**PF3D7_1314400 – Uncharacterized protein, Plasmodium falciparum [Q8IEH0]**

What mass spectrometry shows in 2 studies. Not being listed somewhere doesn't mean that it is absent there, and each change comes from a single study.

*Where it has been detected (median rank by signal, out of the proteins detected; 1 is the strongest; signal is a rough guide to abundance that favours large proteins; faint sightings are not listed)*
• stage V gametocytes [#770 of 2300 (1 study)]
• gametocytes [#1400 of 4300 (1 study)]
• cultured cells [#1800 of 4100 (1 study)]

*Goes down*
• GD1 knockout vs wild type, day 5, in Plasmodium falciparum gametocytes in cultured human red blood cells: 1.8x (n=5)